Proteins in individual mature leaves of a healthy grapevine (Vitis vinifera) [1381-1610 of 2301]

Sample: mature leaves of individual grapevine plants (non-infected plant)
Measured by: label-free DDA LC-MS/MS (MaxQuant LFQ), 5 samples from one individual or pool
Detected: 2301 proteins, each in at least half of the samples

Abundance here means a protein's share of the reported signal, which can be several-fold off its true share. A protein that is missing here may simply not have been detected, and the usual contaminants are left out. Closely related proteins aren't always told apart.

| rank | symbol | protein | amount (ppm) | seen in |
| --- | --- | --- | --- | --- |
| 1381 | VIT_10s0003g05630 | Coatomer subunit epsilon | 18 | 5/5 |
| 1382 | VIT_05s0020g04600 | Photosynthetic NDH subunit of subcomplex B 5, chloroplastic | 18 | 5/5 |
| 1383 | VIT_14s0083g00070 | Thylakoid membrane protein slr0575 | 18 | 5/5 |
| 1384 | VIT_08s0040g02540 | diaminopimelate epimerase | 18 | 5/5 |
| 1385 | VIT_13s0156g00070 | RNA helicase | 18 | 5/5 |
| 1386 | VIT_07s0104g00410 | Dienelactone hydrolase domain-containing protein | 18 | 5/5 |
| 1387 | VIT_12s0121g00230 | Fibronectin type III-like domain-containing protein | 18 | 5/5 |
| 1388 | VIT_04s0023g03520 | Cold shock domain-containing protein 3 | 18 | 5/5 |
| 1389 | VIT_12s0035g00760 | ATP phosphoribosyltransferase | 18 | 5/5 |
| 1390 | EIF6 | Eukaryotic translation initiation factor 6 | 18 | 5/5 |
| 1391 | VIT_18s0122g00900 | Peptidylprolyl isomerase | 18 | 5/5 |
| 1392 | VIT_08s0056g00500 | Uncharacterized protein | 18 | 5/5 |
| 1393 | VITISV_023568 | Glycerol-3-phosphate dehydrogenase | 18 | 5/5 |
| 1394 | VIT_18s0001g08010 | PB1 domain-containing protein | 18 | 5/5 |
| 1395 | VITISV_018854 | Prohibitin | 18 | 5/5 |
| 1396 | VIT_18s0001g10800 | Alpha/beta hydrolase fold-3 domain-containing protein | 18 | 5/5 |
| 1397 | VIT_12s0055g00180 | Glycosyltransferase | 18 | 5/5 |
| 1398 | VIT_19s0014g00550 | TOM1-like protein 1 | 18 | 5/5 |
| 1399 | VIT_05s0094g01480 | 4-hydroxy-tetrahydrodipicolinate reductase | 18 | 5/5 |
| 1400 | VIT_00s0174g00190 | Large ribosomal subunit protein uL18 C-terminal eukaryotes domain-containing protein | 18 | 5/5 |
| 1401 | Trxh5 | Thioredoxin domain-containing protein | 18 | 3/5 |
| 1402 | VIT_05s0051g00830 | dihydroxy-acid dehydratase | 18 | 5/5 |
| 1403 | VIT_05s0020g01840 | Divinyl chlorophyllide a 8-vinyl-reductase, chloroplastic | 18 | 5/5 |
| 1404 | VITISV_014803 | Indeterminate(ID)-domain 5 | 18 | 5/5 |
| 1405 | VIT_03s0038g02680 | Amine oxidase domain-containing protein | 18 | 4/5 |
| 1406 | VIT_13s0019g05380 | Uncharacterized protein | 18 | 4/5 |
| 1407 | VIT_05s0062g00640 | Glycosyltransferase | 18 | 5/5 |
| 1408 | VIT_06s0061g00620 | Salutaridine reductase | 18 | 4/5 |
| 1409 | VIT_05s0124g00400 | 2-isopropylmalate synthase | 18 | 5/5 |
| 1410 | VIT_07s0005g06290 | Cytochrome b5 heme-binding domain-containing protein | 18 | 5/5 |
| 1411 | VIT_04s0023g00820 | ER membrane protein complex subunit 10 | 18 | 4/5 |
| 1412 | VIT_13s0019g02350 | Mitochondrial glycoprotein | 18 | 5/5 |
| 1413 | VIT_16s0022g00640 | BAG family molecular chaperone regulator 7 | 18 | 5/5 |
| 1414 | VIT_17s0000g10250 | 26S proteasome regulatory subunit RPN7 | 18 | 5/5 |
| 1415 | VIT_01s0011g05210 | phosphoglucomutase (alpha-D-glucose-1,6-bisphosphate-dependent) | 18 | 5/5 |
| 1416 | VIT_05s0102g01180 | hydroxyacylglutathione hydrolase | 18 | 4/5 |
| 1417 | VIT_08s0058g01450 | Protein kinase domain-containing protein | 18 | 5/5 |
| 1418 | VIT_15s0046g02010 | Mitogen-activated protein kinase | 18 | 5/5 |
| 1419 | VITISV_036609 | Dienelactone hydrolase domain-containing protein | 18 | 5/5 |
| 1420 | VIT_11s0016g01870 | Acetyltransferase component of pyruvate dehydrogenase complex | 18 | 5/5 |
| 1421 | VIT_06s0004g01470 | Lipoxygenase | 18 | 4/5 |
| 1422 | VIT_04s0008g02840 | Putative gamma-glutamylcyclotransferase | 17 | 4/5 |
| 1423 | VIT_10s0003g04180 | CSC1-like protein ERD4 | 17 | 5/5 |
| 1424 | VIT_19s0085g00820 | Inosine-5-monophosphate dehydrogenase | 17 | 5/5 |
| 1425 | VIT_04s0008g00810 | Mitochondrial ATP synthase subunit G protein | 17 | 5/5 |
| 1426 | VIT_12s0057g00880 | Transcription initiation factor TFIID subunit 15b | 17 | 5/5 |
| 1427 | VIT_15s0021g02050 | Phosphoglycerate mutase-like protein 1 | 17 | 5/5 |
| 1428 | VIT_15s0048g01410 | Synaptotagmin-5 | 17 | 5/5 |
| 1429 | VIT_10s0092g00590 | non-specific serine/threonine protein kinase | 17 | 5/5 |
| 1430 | VIT_02s0025g04500 | RanBD1 domain-containing protein | 17 | 4/5 |
| 1431 | VIT_02s0012g01170 | Pyruvate kinase | 17 | 5/5 |
| 1432 | VIT_17s0000g01740 | Putative aspartyl aminopeptidase | 17 | 5/5 |
| 1433 | VIT_06s0009g03170 | Rhodanese-like/PpiC domain-containing protein 12, chloroplastic | 17 | 4/5 |
| 1434 | VIT_16s0098g00940 | Sigma 54 modulation/S30EA ribosomal protein C-terminal domain-containing protein | 17 | 5/5 |
| 1435 | VIT_19s0014g03920 | Ubiquitinyl hydrolase 1 | 17 | 5/5 |
| 1436 | VIT_07s0031g03200 | Ferrochelatase | 17 | 5/5 |
| 1437 | VITISV_028784 | non-specific serine/threonine protein kinase | 17 | 5/5 |
| 1438 | VIT_08s0007g05710 | FAD-binding PCMH-type domain-containing protein | 17 | 5/5 |
| 1439 | VIT_14s0108g00270 | Aldose 1-epimerase | 17 | 5/5 |
| 1440 | VIT_02s0033g00270 | Isoflavone reductase-like | 17 | 5/5 |
| 1441 | VIT_10s0116g01920 | Uncharacterized protein | 17 | 5/5 |
| 1442 | VITISV_011749 | 60S ribosomal protein L17-2 | 17 | 5/5 |
| 1443 | VIT_09s0002g03200 | Complex III subunit II | 17 | 5/5 |
| 1444 | VIT_08s0007g01100 | uracil phosphoribosyltransferase | 17 | 5/5 |
| 1445 | VITISV_039944 | Transmembrane protein | 17 | 5/5 |
| 1446 | VIT_10s0003g04970 | N-acetyl-D-glucosamine kinase | 17 | 4/5 |
| 1447 | VIT_16s0050g00870 | C2 domain-containing protein | 17 | 5/5 |
| 1448 | VIT_02s0025g04580 | 3-hydroxy-3-methylglutaryl coenzyme A synthase | 17 | 5/5 |
| 1449 | VIT_08s0007g05220 | Uncharacterized protein | 17 | 5/5 |
| 1450 | VIT_07s0005g02270 | non-specific serine/threonine protein kinase | 17 | 4/5 |
| 1451 | VIT_15s0021g00530 | Protein TRIGALACTOSYLDIACYLGLYCEROL 4, chloroplastic | 17 | 4/5 |
| 1452 | VITISV_016566 | NADH:ubiquinone reductase (non-electrogenic) | 17 | 5/5 |
| 1453 | VITISV_016717 | Rubredoxin-like domain-containing protein | 16 | 5/5 |
| 1454 | VIT_19s0015g01400 | DNA damage-inducible protein 1 | 16 | 5/5 |
| 1455 | VIT_18s0001g02810 | AMP-dependent synthetase/ligase domain-containing protein | 16 | 4/5 |
| 1456 | VIT_03s0038g00750 | Ubiquitin fusion degradation protein 1-like | 16 | 5/5 |
| 1457 | VITISV_016640 | Uncharacterized protein | 16 | 5/5 |
| 1458 | VIT_01s0026g00610 | NLR family CARD domain-containing protein 3 | 16 | 5/5 |
| 1459 | VIT_08s0040g03100 | glutathione transferase | 16 | 5/5 |
| 1460 | VIT_14s0068g02030 | Mitochondrial import receptor subunit TOM20 | 16 | 5/5 |
| 1461 | VIT_07s0104g01470 | Prokaryotic-type class I peptide chain release factors domain-containing protein | 16 | 5/5 |
| 1462 | VIT_04s0008g06880 | ER membrane protein complex subunit 4 | 16 | 5/5 |
| 1463 | VIT_07s0151g00200 | Enoyl reductase (ER) domain-containing protein | 16 | 5/5 |
| 1464 | VIT_07s0005g01650 | Nodal modulator 1 | 16 | 5/5 |
| 1465 | VIT_14s0030g01590 | Rubredoxin | 16 | 5/5 |
| 1466 | VIT_17s0000g05240 | G3BP-like protein | 16 | 5/5 |
| 1467 | VIT_00s0551g00010 | 3-isopropylmalate dehydratase | 16 | 5/5 |
| 1468 | VITISV_032086 | Purple acid phosphatase | 16 | 4/5 |
| 1469 | VIT_04s0008g00450 | Uncharacterized protein | 16 | 5/5 |
| 1470 | VIT_07s0031g01970 | PCI domain-containing protein | 16 | 5/5 |
| 1471 | VIT_11s0037g00850 | Uncharacterized protein | 16 | 5/5 |
| 1472 | VIT_04s0023g03620 | 26S proteasome non-ATPase regulatory subunit 4 homolog | 16 | 5/5 |
| 1473 | VIT_12s0035g02090 | non-specific serine/threonine protein kinase | 16 | 5/5 |
| 1474 | VIT_10s0003g00250 | Alpha-1,4 glucan phosphorylase | 16 | 4/5 |
| 1475 | VIT_07s0005g05850 | Uncharacterized protein | 16 | 5/5 |
| 1476 | VIT_04s0008g02850 | Proteasome subunit beta type | 16 | 5/5 |
| 1477 | VIT_17s0000g08840 | Trans-2-enoyl-CoA reductase, mitochondrial | 16 | 5/5 |
| 1478 | VIT_01s0011g03380 | Dihydrolipoamide acetyltransferase component of pyruvate dehydrogenase complex | 16 | 4/5 |
| 1479 | VITISV_042376 | Ribosomal protein L3 | 16 | 4/5 |
| 1480 | VITISV_037683 | Xyloglucan endotransglucosylase/hydrolase | 16 | 5/5 |
| 1481 | VIT_16s0050g00610 | 60S ribosomal protein L36 | 16 | 5/5 |
| 1482 | VIT_03s0180g00020 | Phosphatidylinositol 3,4,5-trisphosphate 3-phosphatase and protein-tyrosine-phosphatase PTEN2A | 16 | 5/5 |
| 1483 | VIT_08s0058g00320 | E1 ubiquitin-activating enzyme | 16 | 5/5 |
| 1484 | VIT_03s0091g00230 | Uncharacterized protein | 16 | 5/5 |
| 1485 | VIT_05s0077g01940 | Acyl-CoA dehydrogenase IBR3 | 16 | 5/5 |
| 1486 | VIT_00s0194g00270 | Smr domain-containing protein | 16 | 5/5 |
| 1487 | VIT_08s0058g01350 | Protein fatty acid export 3, chloroplastic | 15 | 5/5 |
| 1488 | VIT_07s0130g00350 | serine C-palmitoyltransferase | 15 | 5/5 |
| 1489 | VIT_08s0217g00030 | RanBD1 domain-containing protein | 15 | 5/5 |
| 1490 | VITISV_030019 | Urease accessory protein G | 15 | 5/5 |
| 1491 | VIT_14s0068g00220 | Eukaryotic translation initiation factor 3 subunit M | 15 | 5/5 |
| 1492 | VIT_16s0098g00830 | NAC-A/B domain-containing protein | 15 | 5/5 |
| 1493 | VIT_19s0014g01420 | 14-3-3 domain-containing protein | 15 | 5/5 |
| 1494 | VIT_14s0036g00480 | Tyrosine--tRNA ligase | 15 | 5/5 |
| 1495 | VIT_00s0337g00060 | 40S ribosomal protein S8 | 15 | 5/5 |
| 1496 | VIT_00s0868g00010 | Glabrous enhancer-binding protein-like DBD domain-containing protein | 15 | 5/5 |
| 1497 | VIT_18s0001g08260 | Xylulose kinase | 15 | 5/5 |
| 1498 | A2SXS2 | Uricase | 15 | 4/5 |
| 1499 | VIT_18s0001g04770 | SAP domain-containing protein | 15 | 5/5 |
| 1500 | VIT_18s0001g05630 | K Homology domain-containing protein | 15 | 5/5 |
| 1501 | VIT_17s0000g04540 | phosphopyruvate hydratase | 15 | 5/5 |
| 1502 | VIT_14s0068g01280 | V-type proton ATPase subunit C | 15 | 5/5 |
| 1503 | VITISV_039839 | ABC-type xenobiotic transporter | 15 | 5/5 |
| 1504 | VIT_18s0001g07960 | Serine hydroxymethyltransferase | 15 | 5/5 |
| 1505 | VIT_05s0062g00130 | Protein transport protein SEC23 | 15 | 4/5 |
| 1506 | VIT_09s0002g05110 | Integrase catalytic domain-containing protein | 15 | 5/5 |
| 1507 | VIT_01s0011g01820 | KOW domain-containing protein | 15 | 5/5 |
| 1508 | VIT_01s0011g00680 | 40S ribosomal protein S19-3 | 15 | 5/5 |
| 1509 | VIT_18s0001g08630 | DUF3054 domain-containing protein | 15 | 4/5 |
| 1510 | VIT_02s0012g01330 | Arf-GAP domain-containing protein | 15 | 5/5 |
| 1511 | VIT_01s0011g01900 | GST C-terminal domain-containing protein | 15 | 5/5 |
| 1512 | VITISV_026490 | Uroporphyrinogen decarboxylase | 15 | 5/5 |
| 1513 | VIT_08s0105g00310 | Rhodanese domain-containing protein | 15 | 5/5 |
| 1514 | VIT_13s0067g03470 | glutathione transferase | 15 | 4/5 |
| 1515 | VIT_05s0077g02070 | Large ribosomal subunit protein uL15/eL18 domain-containing protein | 15 | 5/5 |
| 1516 | VIT_06s0004g00040 | Transcription factor Pur-alpha 1 | 15 | 5/5 |
| 1517 | Aox2 | Ubiquinol oxidase | 15 | 5/5 |
| 1518 | VIT_12s0028g00930 | glutathione transferase | 15 | 3/5 |
| 1519 | VIT_12s0059g02250 | Large ribosomal subunit protein uL6c | 15 | 5/5 |
| 1520 | VIT_10s0116g00950 | Haloacid dehalogenase-like hydrolase domain-containing protein | 15 | 5/5 |
| 1521 | VIT_00s0186g00020 | Small ubiquitin-related modifier | 15 | 4/5 |
| 1522 | VIT_06s0004g04430 | E2 ubiquitin-conjugating enzyme | 15 | 4/5 |
| 1523 | VIT_08s0007g06400 | C3H1-type domain-containing protein | 15 | 5/5 |
| 1524 | VIT_08s0032g00440 | t-SNARE coiled-coil homology domain-containing protein | 15 | 4/5 |
| 1525 | ltm1 | dolichyl-diphosphooligosaccharide--protein glycotransferase | 15 | 4/5 |
| 1526 | VIT_05s0077g01560 | Bet v I/Major latex protein domain-containing protein | 15 | 5/5 |
| 1527 | VITISV_020300 | UDP-glucose 6-dehydrogenase | 15 | 5/5 |
| 1528 | VIT_04s0008g00140 | Chitin-binding type-1 domain-containing protein | 15 | 5/5 |
| 1529 | VITISV_006634 | Uncharacterized protein | 15 | 4/5 |
| 1530 | VIT_07s0005g00670 | DUF538 domain-containing protein | 15 | 5/5 |
| 1531 | VITISV_008965 | Phosphate transporter | 15 | 5/5 |
| 1532 | VIT_14s0219g00150 | Succinate dehydrogenase [ubiquinone] iron-sulfur subunit, mitochondrial | 15 | 5/5 |
| 1533 | VITISV_031706 | C2 domain-containing protein | 15 | 5/5 |
| 1534 | VIT_11s0065g00150 | Starch synthase, chloroplastic/amyloplastic | 14 | 4/5 |
| 1535 | VIT_07s0104g00480 | Uncharacterized protein | 14 | 5/5 |
| 1536 | VIT_06s0004g08180 | Eukaryotic translation initiation factor 2 subunit beta | 14 | 5/5 |
| 1537 | VIT_00s0510g00050 | Peptidase A1 domain-containing protein | 14 | 5/5 |
| 1538 | VIT_13s0019g05130 | Carboxypeptidase | 14 | 5/5 |
| 1539 | VIT_13s0067g01340 | Uncharacterized protein | 14 | 5/5 |
| 1540 | VIT_09s0002g06390 | Peptide deformylase | 14 | 5/5 |
| 1541 | VIT_18s0166g00300 | Histidinol dehydrogenase, chloroplastic | 14 | 4/5 |
| 1542 | VIT_08s0056g00690 | UBP1-associated protein 2A | 14 | 5/5 |
| 1543 | VIT_05s0102g00480 | RNA helicase | 14 | 5/5 |
| 1544 | VIT_11s0016g05750 | BED-type domain-containing protein | 14 | 5/5 |
| 1545 | VIT_08s0007g07200 | Homogentisate solanesyltransferase, chloroplastic | 14 | 5/5 |
| 1546 | VITISV_006813 | Clp R domain-containing protein | 14 | 5/5 |
| 1547 | VITISV_032961 | MBD domain-containing protein | 14 | 5/5 |
| 1548 | VIT_10s0042g01220 | protein-synthesizing GTPase | 14 | 5/5 |
| 1549 | VIT_06s0009g00260 | Serine/threonine-protein phosphatase | 14 | 3/5 |
| 1550 | VIT_00s0586g00020 | Trafficking protein particle complex subunit 13 | 14 | 5/5 |
| 1551 | VITISV_003070 | Uridine 5'-monophosphate synthase | 14 | 5/5 |
| 1552 | VIT_12s0057g01250 | SET domain-containing protein | 14 | 5/5 |
| 1553 | VIT_12s0057g00260 | NADH:ubiquinone reductase (non-electrogenic) | 14 | 5/5 |
| 1554 | VIT_09s0002g00320 | Pectinesterase | 14 | 4/5 |
| 1555 | VIT_10s0003g02610 | Uncharacterized protein | 14 | 5/5 |
| 1556 | Pi2 | Putative inorganic phosphate transporter 1-7 | 14 | 5/5 |
| 1557 | VIT_11s0016g05580 | MBD domain-containing protein | 14 | 5/5 |
| 1558 | VIT_19s0177g00200 | Phytocyanin domain-containing protein | 14 | 4/5 |
| 1559 | VIT_19s0090g01610 | C2 domain-containing protein | 14 | 5/5 |
| 1560 | VIT_02s0025g03190 | Uncharacterized protein | 14 | 5/5 |
| 1561 | VITISV_001444 | Late embryogenesis abundant protein LEA-2 subgroup domain-containing protein | 14 | 4/5 |
| 1562 | VIT_10s0003g04630 | Serine/threonine-protein phosphatase 6 regulatory subunit 2 | 14 | 5/5 |
| 1563 | PMT5 | Polyol transporter 1 | 14 | 5/5 |
| 1564 | VIT_13s0067g02640 | Alpha-galactosidase | 14 | 5/5 |
| 1565 | VIT_00s0429g00040 | Peptidase A1 domain-containing protein | 14 | 5/5 |
| 1566 | VIT_13s0019g00250 | Large ribosomal subunit protein uL23 N-terminal domain-containing protein | 14 | 5/5 |
| 1567 | VIT_13s0019g00550 | ADF-H domain-containing protein | 14 | 5/5 |
| 1568 | VIT_02s0012g00580 | Methyltransferase | 14 | 3/5 |
| 1569 | VIT_08s0007g08490 | Insulin-degrading enzyme-like 1, peroxisomal | 14 | 5/5 |
| 1570 | VIT_13s0139g00170 | Uridine 5'-monophosphate synthase | 14 | 5/5 |
| 1571 | ndhM | NAD(P)H-quinone oxidoreductase subunit M, chloroplastic | 14 | 5/5 |
| 1572 | VIT_03s0038g01930 | Peptidyl-prolyl cis-trans isomerase | 13 | 4/5 |
| 1573 | VITISV_038844 | Nop domain-containing protein | 13 | 5/5 |
| 1574 | VIT_19s0015g01950 | COP9 signalosome complex subunit 6 | 13 | 3/5 |
| 1575 | VITISV_034639 | P-type Ca(2+) transporter | 13 | 5/5 |
| 1576 | VIT_19s0015g01690 | Fe-S metabolism associated domain-containing protein | 13 | 5/5 |
| 1577 | VIT_13s0175g00050 | SHSP domain-containing protein | 13 | 4/5 |
| 1578 | VIT_13s0019g01240 | Actin-1 | 13 | 5/5 |
| 1579 | VIT_03s0017g01930 | Cytochrome P450 97B2, chloroplastic | 13 | 5/5 |
| 1580 | VIT_19s0177g00340 | Protein LHCP TRANSLOCATION DEFECT | 13 | 5/5 |
| 1581 | VIT_08s0007g06700 | Thioredoxin domain-containing protein | 13 | 5/5 |
| 1582 | VIT_14s0128g00400 | Mitochondrial Rho GTPase | 13 | 5/5 |
| 1583 | VIT_06s0004g00610 | Rieske domain-containing protein | 13 | 5/5 |
| 1584 | VIT_03s0038g00140 | Glycosyltransferase 61 catalytic domain-containing protein | 13 | 5/5 |
| 1585 | VITISV_023045 | RRM domain-containing protein | 13 | 4/5 |
| 1586 | VIT_18s0001g07130 | GEM-like 1 | 13 | 5/5 |
| 1587 | VIT_02s0087g00770 | ABC transporter E family member 2 | 13 | 5/5 |
| 1588 | VIT_10s0003g00360 | Uncharacterized protein | 13 | 5/5 |
| 1589 | VITISV_039730 | Transcription factor CBF/NF-Y/archaeal histone domain-containing protein | 13 | 4/5 |
| 1590 | VIT_17s0000g03820 | Uncharacterized protein | 13 | 5/5 |
| 1591 | VIT_02s0025g04050 | UBX domain-containing protein | 13 | 5/5 |
| 1592 | VIT_00s1569g00010 | Uncharacterized protein | 13 | 4/5 |
| 1593 | VIT_05s0020g01880 | NAD(P)-binding Rossmann-fold superfamily protein | 13 | 4/5 |
| 1594 | VIT_01s0137g00420 | Proteasome subunit beta type | 13 | 5/5 |
| 1595 | VITISV_034657 | Thaumatin-like protein | 13 | 3/5 |
| 1596 | VIT_09s0054g00930 | 7-dehydrocholesterol reductase | 13 | 5/5 |
| 1597 | VIT_00s0615g00030 | mannitol dehydrogenase | 13 | 5/5 |
| 1598 | VIT_15s0021g01850 | Peptidylprolyl isomerase | 13 | 5/5 |
| 1599 | VIT_11s0016g04710 | Serine-threonine kinase receptor-associated protein | 13 | 5/5 |
| 1600 | PLDdelta | Phospholipase D | 13 | 5/5 |
| 1601 | VIT_13s0019g00810 | methionine--tRNA ligase | 13 | 5/5 |
| 1602 | VIT_14s0068g02110 | Sulfite oxidase | 13 | 5/5 |
| 1603 | VIT_19s0014g02460 | Phytocyanin domain-containing protein | 13 | 5/5 |
| 1604 | VIT_14s0006g01790 | Beta-glucosidase 44 | 13 | 5/5 |
| 1605 | VITISV_002672 | Phospho-2-dehydro-3-deoxyheptonate aldolase | 13 | 5/5 |
| 1606 | VIT_19s0085g01000 | RING-type domain-containing protein | 13 | 5/5 |
| 1607 | VIT_06s0004g06170 | Thylakoid soluble phosphoprotein TSP9 | 13 | 4/5 |
| 1608 | VIT_01s0026g02680 | Photosynthetic NDH subunit of lumenal location 2, chloroplastic | 13 | 4/5 |
| 1609 | VIT_18s0001g03300 | Aminotransferase class I/classII large domain-containing protein | 13 | 4/5 |
| 1610 | VIT_15s0048g00350 | 3-phosphoshikimate 1-carboxyvinyltransferase | 13 | 5/5 |